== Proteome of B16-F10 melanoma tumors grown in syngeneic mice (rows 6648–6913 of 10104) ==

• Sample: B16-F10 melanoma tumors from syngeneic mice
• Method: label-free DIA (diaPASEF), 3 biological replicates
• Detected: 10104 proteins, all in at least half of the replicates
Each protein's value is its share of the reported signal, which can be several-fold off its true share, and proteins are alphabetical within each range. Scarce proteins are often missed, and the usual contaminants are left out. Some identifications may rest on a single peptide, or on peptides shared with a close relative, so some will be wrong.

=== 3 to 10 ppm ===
{"gene_name": "Abca1", "protein": "Phospholipid-transporting ATPase ABCA1"}
{"gene_name": "Abcb11", "protein": "Bile salt export pump"}
{"gene_name": "Abcc2", "protein": "ATP-binding cassette sub-family C member 2"}
{"gene_name": "Abcc9", "protein": "ATP-binding cassette sub-family C member 9"}
{"gene_name": "Abl1", "protein": "Tyrosine-protein kinase ABL1"}
{"gene_name": "Actr3b", "protein": "Actin-related protein 3B"}
{"gene_name": "Acyp2", "protein": "Acylphosphatase-2"}
{"gene_name": "Adam15", "protein": "Disintegrin and metalloproteinase domain-containing protein 15"}
{"gene_name": "Adamts16", "protein": "A disintegrin and metalloproteinase with thrombospondin motifs 16"}
{"gene_name": "Adcy5", "protein": "Adenylate cyclase type 5"}
{"gene_name": "Adss1", "protein": "Adenylosuccinate synthetase isozyme 1"}
{"gene_name": "Aftph", "protein": "Aftiphilin"}
{"gene_name": "Agap3", "protein": "Arf-GAP with GTPase, ANK repeat and PH domain-containing protein 3"}
{"gene_name": "Akap12", "protein": "A-kinase anchor protein 12"}
{"gene_name": "Akap13", "protein": "A-kinase anchor protein 13"}
{"gene_name": "Amot", "protein": "Angiomotin"}
{"gene_name": "Ap4e1", "protein": "AP-4 complex subunit epsilon-1"}
{"gene_name": "Arel1", "protein": "Apoptosis-resistant E3 ubiquitin protein ligase 1"}
{"gene_name": "Arhgap15", "protein": "Rho GTPase-activating protein 15"}
{"gene_name": "Arpp19", "protein": "cAMP-regulated phosphoprotein 19"}
{"gene_name": "Arsk", "protein": "Arylsulfatase K"}
{"gene_name": "Asah2", "protein": "Neutral ceramidase"}
{"gene_name": "Asb3", "protein": "Ankyrin repeat and SOCS box protein 3"}
{"gene_name": "Atf2", "protein": "Cyclic AMP-dependent transcription factor ATF-2"}
{"gene_name": "Atf6", "protein": "Cyclic AMP-dependent transcription factor ATF-6 alpha"}
{"gene_name": "Atf6b", "protein": "Cyclic AMP-dependent transcription factor ATF-6 beta"}
{"gene_name": "Atf7", "protein": "Cyclic AMP-dependent transcription factor ATF-7"}
{"gene_name": "Atxn1l", "protein": "Ataxin-1-like"}
{"gene_name": "B9d2", "protein": "B9 domain-containing protein 2"}
{"gene_name": "Bcam", "protein": "Basal cell adhesion molecule"}
{"gene_name": "Bcar1", "protein": "Breast cancer anti-estrogen resistance protein 1"}
{"gene_name": "Bhlhe40", "protein": "Class E basic helix-loop-helix protein 40"}
{"gene_name": "Bltp3b", "protein": "Bridge-like lipid transfer protein family member 3B"}
{"gene_name": "Bmpr1a", "protein": "Bone morphogenetic protein receptor type-1A"}
{"gene_name": "Bnc1", "protein": "Zinc finger protein basonuclin-1"}
{"gene_name": "Bnc2", "protein": "Zinc finger protein basonuclin-2"}
{"gene_name": "Borcs7", "protein": "BLOC-1-related complex subunit 7"}
{"gene_name": "Brwd1", "protein": "Bromodomain and WD repeat-containing protein 1"}
{"gene_name": "C1qa", "protein": "Complement C1q subcomponent subunit A"}
{"gene_name": "C5ar1", "protein": "C5a anaphylatoxin chemotactic receptor 1"}
{"gene_name": "Capn6", "protein": "Calpain-6"}
{"gene_name": "Casc3", "protein": "Protein CASC3"}
{"gene_name": "Casp2", "protein": "Caspase-2"}
{"gene_name": "Casz1", "protein": "Zinc finger protein castor homolog 1"}
{"gene_name": "Ccdc91", "protein": "Coiled-coil domain-containing protein 91"}
{"gene_name": "Ccnd3", "protein": "G1/S-specific cyclin-D3"}
{"gene_name": "Cdc37l1", "protein": "Hsp90 co-chaperone Cdc37-like 1"}
{"gene_name": "Cdc42se1", "protein": "CDC42 small effector protein 1"}
{"gene_name": "Ces2e", "protein": "Pyrethroid hydrolase Ces2e"}
{"gene_name": "Cfap410", "protein": "Cilia- and flagella-associated protein 410"}
{"gene_name": "Cfap418", "protein": "Cilia- and flagella-associated protein 418"}
{"gene_name": "Chkb", "protein": "Choline/ethanolamine kinase"}
{"gene_name": "Churc1", "protein": "Protein Churchill"}
{"gene_name": "Ckap2", "protein": "Cytoskeleton-associated protein 2"}
{"gene_name": "Clmn", "protein": "Calmin"}
{"gene_name": "Cnrip1", "protein": "CB1 cannabinoid receptor-interacting protein 1"}
{"gene_name": "Cpeb4", "protein": "Cytoplasmic polyadenylation element-binding protein 4"}
{"gene_name": "Csnk1g1", "protein": "Casein kinase I isoform gamma-1"}
{"gene_name": "Cyb561d1", "protein": "Probable transmembrane reductase CYB561D1"}
{"gene_name": "Cyb5d2", "protein": "Neuferricin"}
{"gene_name": "Cyb5r4", "protein": "Cytochrome b5 reductase 4"}
{"gene_name": "Cyp2e1", "protein": "Cytochrome P450 2E1"}
{"gene_name": "Daam2", "protein": "Disheveled-associated activator of morphogenesis 2"}
{"gene_name": "Dctd", "protein": "Deoxycytidylate deaminase"}
{"gene_name": "Ddx55", "protein": "ATP-dependent RNA helicase DDX55"}
{"gene_name": "Dennd11", "protein": "DENN domain-containing protein 11"}
{"gene_name": "Diaph2", "protein": "Protein diaphanous homolog 2"}
{"gene_name": "Dock2", "protein": "Dedicator of cytokinesis protein 2"}
{"gene_name": "Dusp19", "protein": "Dual specificity protein phosphatase 19"}
{"gene_name": "Ect2", "protein": "Protein ECT2"}
{"gene_name": "Ehbp1", "protein": "EH domain-binding protein 1"}
{"gene_name": "Elane", "protein": "Neutrophil elastase"}
{"gene_name": "Elk3", "protein": "ETS domain-containing protein Elk-3"}
{"gene_name": "Entpd2", "protein": "Ectonucleoside triphosphate diphosphohydrolase 2"}
{"gene_name": "Ercc1", "protein": "DNA excision repair protein ERCC-1"}
{"gene_name": "Ess2", "protein": "Splicing factor ESS-2 homolog"}
{"gene_name": "Faim", "protein": "Fas apoptotic inhibitory molecule 1"}
{"gene_name": "Fam118a", "protein": "Protein FAM118A"}
{"gene_name": "Fbxl4", "protein": "F-box/LRR-repeat protein 4"}
{"gene_name": "Fbxl7", "protein": "F-box/LRR-repeat protein 7"}
{"gene_name": "Fbxo11", "protein": "F-box only protein 11"}
{"gene_name": "Fmnl3", "protein": "Formin-like protein 3"}
{"gene_name": "Furin", "protein": "Furin"}
{"gene_name": "Gga3", "protein": "ADP-ribosylation factor-binding protein GGA3"}
{"gene_name": "Gja1", "protein": "Gap junction alpha-1 protein"}
{"gene_name": "Gjc1", "protein": "Gap junction gamma-1 protein"}
{"gene_name": "Gjc3", "protein": "Gap junction gamma-3 protein"}
{"gene_name": "Gk5", "protein": "Glycerol kinase 5"}
{"gene_name": "Glrb", "protein": "Glycine receptor subunit beta"}
{"gene_name": "Gmfg", "protein": "Glia maturation factor gamma"}
{"gene_name": "Gna12", "protein": "Guanine nucleotide-binding protein subunit alpha-12"}
{"gene_name": "Gpc4", "protein": "Glypican-4"}
{"gene_name": "Gpm6a", "protein": "Neuronal membrane glycoprotein M6-a"}
{"gene_name": "Gpn3", "protein": "GPN-loop GTPase 3"}
{"gene_name": "Gtpbp2", "protein": "GTP-binding protein 2"}
{"gene_name": "Gucy2e", "protein": "Retinal guanylyl cyclase 1"}
{"gene_name": "Gypc", "protein": "Glycophorin-C"}
{"gene_name": "Hacd4", "protein": "Very-long-chain (3R)-3-hydroxyacyl-CoA dehydratase 4"}
{"gene_name": "Haus2", "protein": "HAUS augmin-like complex subunit 2"}
{"gene_name": "Hexim1", "protein": "Protein HEXIM1"}
{"gene_name": "Hif1a", "protein": "Hypoxia-inducible factor 1-alpha"}
{"gene_name": "Hmg20b", "protein": "SWI/SNF-related matrix-associated actin-dependent regulator of chromatin subfamily E member 1-related"}
{"gene_name": "Homer3", "protein": "Homer protein homolog 3"}
{"gene_name": "Hook2", "protein": "Protein Hook homolog 2"}
{"gene_name": "Hp", "protein": "Haptoglobin"}
{"gene_name": "Hus1", "protein": "Checkpoint protein HUS1"}
{"gene_name": "Hycc2", "protein": "Hyccin 2"}
{"gene_name": "Ido1", "protein": "Indoleamine 2,3-dioxygenase 1"}
{"gene_name": "Ifit3", "protein": "Interferon-induced protein with tetratricopeptide repeats 3"}
{"gene_name": "Ifnar1", "protein": "Interferon alpha/beta receptor 1"}
{"gene_name": "Igf2bp2", "protein": "Insulin-like growth factor 2 mRNA-binding protein 2"}
{"gene_name": "Igf2bp3", "protein": "Insulin-like growth factor 2 mRNA-binding protein 3"}
{"gene_name": "Il6st", "protein": "Interleukin-6 receptor subunit beta"}
{"gene_name": "Ireb2", "protein": "Iron-responsive element-binding protein 2"}
{"gene_name": "Kalrn", "protein": "Kalirin"}
{"gene_name": "Kdm1b", "protein": "Lysine-specific histone demethylase 1B"}
{"gene_name": "Klhdc10", "protein": "Kelch domain-containing protein 10"}
{"gene_name": "Klhl11", "protein": "Kelch-like protein 11"}
{"gene_name": "Klhl7", "protein": "Kelch-like protein 7"}
{"gene_name": "L1cam", "protein": "Neural cell adhesion molecule L1"}
{"gene_name": "Ldlrad3", "protein": "Low-density lipoprotein receptor class A domain-containing protein 3"}
{"gene_name": "Loxhd1", "protein": "Lipoxygenase homology domain-containing protein 1"}
{"gene_name": "Lrrc14", "protein": "Leucine-rich repeat-containing protein 14"}
{"gene_name": "Lrrc45", "protein": "Leucine-rich repeat-containing protein 45"}
{"gene_name": "Mafk", "protein": "Transcription factor MafK"}
{"gene_name": "Map3k11", "protein": "Mitogen-activated protein kinase kinase kinase 11"}
{"gene_name": "Mapk7", "protein": "Mitogen-activated protein kinase 7"}
{"gene_name": "Mau2", "protein": "MAU2 chromatid cohesion factor homolog"}
{"gene_name": "Mcrs1", "protein": "Microspherule protein 1"}
{"gene_name": "Mea1", "protein": "Male-enhanced antigen 1"}
{"gene_name": "Med15", "protein": "Mediator of RNA polymerase II transcription subunit 15"}
{"gene_name": "Mettl21A", "protein": "Protein N-lysine methyltransferase METTL21A"}
{"gene_name": "Mettl3", "protein": "N(6)-adenosine-methyltransferase catalytic subunit METTL3"}
{"gene_name": "Mettl8", "protein": "tRNA N(3)-cytidine methyltransferase METTL8, mitochondrial"}
{"gene_name": "Mfap5", "protein": "Microfibrillar-associated protein 5"}
{"gene_name": "Micos10", "protein": "MICOS complex subunit Mic10"}
{"gene_name": "Mndal", "protein": "Myeloid cell nuclear differentiation antigen-like protein"}
{"gene_name": "Mon1a", "protein": "Vacuolar fusion protein MON1 homolog A"}
{"gene_name": "Mtmr9", "protein": "Myotubularin-related protein 9"}
{"gene_name": "Myd88", "protein": "Myeloid differentiation primary response protein MyD88"}
{"gene_name": "Nabp1", "protein": "SOSS complex subunit B2"}
{"gene_name": "Nckap5l", "protein": "Nck-associated protein 5-like"}
{"gene_name": "Nckipsd", "protein": "NCK-interacting protein with SH3 domain"}
{"gene_name": "Ndufaf6", "protein": "NADH dehydrogenase (ubiquinone) complex I, assembly factor 6"}
{"gene_name": "Neurl4", "protein": "Neuralized-like protein 4"}
{"gene_name": "Nmnat3", "protein": "Nicotinamide/nicotinic acid mononucleotide adenylyltransferase 3"}
{"gene_name": "Nos2", "protein": "Nitric oxide synthase, inducible"}
{"gene_name": "Nos3", "protein": "Nitric oxide synthase 3"}
{"gene_name": "Nprl3", "protein": "GATOR1 complex protein NPRL3"}
{"gene_name": "Nr2c2ap", "protein": "Nuclear receptor 2C2-associated protein"}
{"gene_name": "Nr3c1", "protein": "Glucocorticoid receptor"}
{"gene_name": "Nrde2", "protein": "Nuclear exosome regulator NRDE2"}
{"gene_name": "Nsmce2", "protein": "E3 SUMO-protein ligase NSE2"}
{"gene_name": "Numb", "protein": "Protein numb homolog"}
{"gene_name": "Olr1", "protein": "Oxidized low-density lipoprotein receptor 1"}
{"gene_name": "Orai1", "protein": "Calcium release-activated calcium channel protein 1"}
{"gene_name": "Otud7a", "protein": "OTU domain-containing protein 7A"}
{"gene_name": "P01723", "protein": "Ig lambda-1 chain V region"}
{"gene_name": "P2ry2", "protein": "P2Y purinoceptor 2"}
{"gene_name": "Paat", "protein": "ATPase PAAT"}
{"gene_name": "Pacrgl", "protein": "PACRG-like protein"}
{"gene_name": "Pamr1", "protein": "Inactive serine protease PAMR1"}
{"gene_name": "Pbx3", "protein": "Pre-B-cell leukemia transcription factor 3"}
{"gene_name": "Pcif1", "protein": "mRNA (2'-O-methyladenosine-N(6)-)-methyltransferase"}
{"gene_name": "Pcnx3", "protein": "Pecanex-like protein 3"}
{"gene_name": "Pdzd7", "protein": "PDZ domain-containing protein 7"}
{"gene_name": "Phldb2", "protein": "Pleckstrin homology-like domain family B member 2"}
{"gene_name": "Pias1", "protein": "E3 SUMO-protein ligase PIAS1"}
{"gene_name": "Pipox", "protein": "Peroxisomal sarcosine oxidase"}
{"gene_name": "Plp1", "protein": "Myelin proteolipid protein"}
{"gene_name": "Pnisr", "protein": "Arginine/serine-rich protein PNISR"}
{"gene_name": "Pnpla5", "protein": "Patatin-like phospholipase domain-containing protein 5"}
{"gene_name": "Polr3k", "protein": "DNA-directed RNA polymerase III subunit RPC10"}
{"gene_name": "Pop5", "protein": "Ribonuclease P/MRP protein subunit POP5"}
{"gene_name": "Pot1", "protein": "Protection of telomeres protein 1"}
{"gene_name": "Pptc7", "protein": "Protein phosphatase PTC7 homolog"}
{"gene_name": "Prdm10", "protein": "PR domain zinc finger protein 10"}
{"gene_name": "Prkd2", "protein": "Serine/threonine-protein kinase D2"}
{"gene_name": "Proser1", "protein": "Proline and serine-rich protein 1"}
{"gene_name": "Prpf40b", "protein": "Pre-mRNA-processing factor 40 homolog B"}
{"gene_name": "Psmd10", "protein": "26S proteasome non-ATPase regulatory subunit 10"}
{"gene_name": "Ptpn13", "protein": "Tyrosine-protein phosphatase non-receptor type 13"}
{"gene_name": "Ptpn21", "protein": "Tyrosine-protein phosphatase non-receptor type 21"}
{"gene_name": "Pus7", "protein": "Pseudouridylate synthase 7 homolog"}
{"gene_name": "Pus7l", "protein": "Pseudouridylate synthase PUS7L"}
{"gene_name": "Q80WR5", "protein": "UPF0688 protein C1orf174 homolog"}
{"gene_name": "Rab39b", "protein": "Ras-related protein Rab-39B"}
{"gene_name": "Rad52", "protein": "DNA repair protein RAD52 homolog"}
{"gene_name": "Rasgrp2", "protein": "RAS guanyl-releasing protein 2"}
{"gene_name": "Rbp1", "protein": "Retinol-binding protein 1"}
{"gene_name": "Rere", "protein": "Arginine-glutamic acid dipeptide repeats protein"}
{"gene_name": "Retnla", "protein": "Resistin-like alpha"}
{"gene_name": "Rex1bd", "protein": "Required for excision 1-B domain-containing protein"}
{"gene_name": "Rftn1", "protein": "Raftlin"}
{"gene_name": "Rin2", "protein": "Ras and Rab interactor 2"}
{"gene_name": "Ripk3", "protein": "Receptor-interacting serine/threonine-protein kinase 3"}
{"gene_name": "Rlig1", "protein": "RNA ligase 1"}
{"gene_name": "Rnaseh1", "protein": "Ribonuclease H1"}
{"gene_name": "Rnf31", "protein": "E3 ubiquitin-protein ligase RNF31"}
{"gene_name": "Sfxn4", "protein": "Sideroflexin-4"}
{"gene_name": "Shoc2", "protein": "Leucine-rich repeat protein SHOC-2"}
{"gene_name": "Sipa1l1", "protein": "Signal-induced proliferation-associated 1-like protein 1"}
{"gene_name": "Sirt3", "protein": "NAD-dependent protein deacetylase sirtuin-3"}
{"gene_name": "Sirt6", "protein": "NAD-dependent protein deacylase sirtuin-6"}
{"gene_name": "Skap2", "protein": "Src kinase-associated phosphoprotein 2"}
{"gene_name": "Slain2", "protein": "SLAIN motif-containing protein 2"}
{"gene_name": "Slc25a28", "protein": "Mitoferrin-2"}
{"gene_name": "Slc25a33", "protein": "Solute carrier family 25 member 33"}
{"gene_name": "Slc25a44", "protein": "Solute carrier family 25 member 44"}
{"gene_name": "Slc36a4", "protein": "Neutral amino acid uniporter 4"}
{"gene_name": "Slc38a9", "protein": "Neutral amino acid transporter 9"}
{"gene_name": "Smad5", "protein": "Mothers against decapentaplegic homolog 5"}
{"gene_name": "Smim14", "protein": "Small integral membrane protein 14"}
{"gene_name": "Smurf2", "protein": "E3 ubiquitin-protein ligase SMURF2"}
{"gene_name": "Snrk", "protein": "SNF-related serine/threonine-protein kinase"}
{"gene_name": "Snta1", "protein": "Alpha-1-syntrophin"}
{"gene_name": "Snx11", "protein": "Sorting nexin-11"}
{"gene_name": "Snx29", "protein": "Sorting nexin-29"}
{"gene_name": "Sox6", "protein": "Transcription factor SOX-6"}
{"gene_name": "Speg", "protein": "Striated muscle-specific serine/threonine-protein kinase"}
{"gene_name": "Spty2d1", "protein": "Protein SPT2 homolog"}
{"gene_name": "Ssbp3", "protein": "Single-stranded DNA-binding protein 3"}
{"gene_name": "Stard5", "protein": "StAR-related lipid transfer protein 5"}
{"gene_name": "Szt2", "protein": "KICSTOR complex protein SZT2"}
{"gene_name": "Taf8", "protein": "Transcription initiation factor TFIID subunit 8"}
{"gene_name": "Tekt4", "protein": "Tektin-4"}
{"gene_name": "Terf2ip", "protein": "Telomeric repeat-binding factor 2-interacting protein 1"}
{"gene_name": "Tgfbr2", "protein": "TGF-beta receptor type-2"}
{"gene_name": "Tgfbr3", "protein": "Transforming growth factor beta receptor type 3"}
{"gene_name": "Thtpa", "protein": "Thiamine-triphosphatase"}
{"gene_name": "Tm2d1", "protein": "TM2 domain-containing protein 1"}
{"gene_name": "Tmc4", "protein": "Voltage-gated chloride channel TMC4"}
{"gene_name": "Tmcc1", "protein": "Transmembrane and coiled-coil domains protein 1"}
{"gene_name": "Tmcc3", "protein": "Transmembrane and coiled-coil domain protein 3"}
{"gene_name": "Tmco6", "protein": "Transmembrane and coiled-coil domain-containing protein 6"}
{"gene_name": "Tmem185b", "protein": "Transmembrane protein 185B"}
{"gene_name": "Tmem88", "protein": "Transmembrane protein 88"}
{"gene_name": "Tnfrsf22", "protein": "Tumor necrosis factor receptor superfamily member 22"}
{"gene_name": "Tor4a", "protein": "Torsin-4A"}
{"gene_name": "Tprkb", "protein": "EKC/KEOPS complex subunit Tprkb"}
{"gene_name": "Trappc6a", "protein": "Trafficking protein particle complex subunit 6A"}
{"gene_name": "Trim3", "protein": "Tripartite motif-containing protein 3"}
{"gene_name": "Trub1", "protein": "Pseudouridylate synthase TRUB1"}
{"gene_name": "Tsen54", "protein": "tRNA-splicing endonuclease subunit Sen54"}
{"gene_name": "Tsnax", "protein": "Translin-associated protein X"}
{"gene_name": "Tyw5", "protein": "tRNA wybutosine-synthesizing protein 5"}
{"gene_name": "Ube2b", "protein": "Ubiquitin-conjugating enzyme E2 B"}
{"gene_name": "Ube2g1", "protein": "Ubiquitin-conjugating enzyme E2 G1"}
{"gene_name": "Ugt1a6", "protein": "UDP-glucuronosyltransferase 1A6"}
{"gene_name": "Vil1", "protein": "Villin-1"}
{"gene_name": "Wdr47", "protein": "WD repeat-containing protein 47"}
{"gene_name": "Wdtc1", "protein": "WD and tetratricopeptide repeats protein 1"}
{"gene_name": "Wrap53", "protein": "Telomerase Cajal body protein 1"}
{"gene_name": "Wwc2", "protein": "Protein WWC2"}
{"gene_name": "Xkr6", "protein": "XK-related protein 6"}
{"gene_name": "Yeats2", "protein": "YEATS domain-containing protein 2"}
{"gene_name": "Zbtb45", "protein": "Zinc finger and BTB domain-containing protein 45"}
{"gene_name": "Zcchc3", "protein": "Zinc finger CCHC domain-containing protein 3"}
{"gene_name": "Zfp36l1", "protein": "mRNA decay activator protein ZFP36L1"}
{"gene_name": "Znf148", "protein": "Zinc finger protein 148"}
{"gene_name": "Znf24", "protein": "Zinc finger protein 24"}
{"gene_name": "Znf281", "protein": "Zinc finger protein 281"}
{"gene_name": "Znf414", "protein": "Zinc finger protein 414"}
{"gene_name": "Znf431", "protein": "Zinc finger protein 431"}
{"gene_name": "Znf609", "protein": "Zinc finger protein 609"}
{"gene_name": "Znhit6", "protein": "Box C/D snoRNA protein 1"}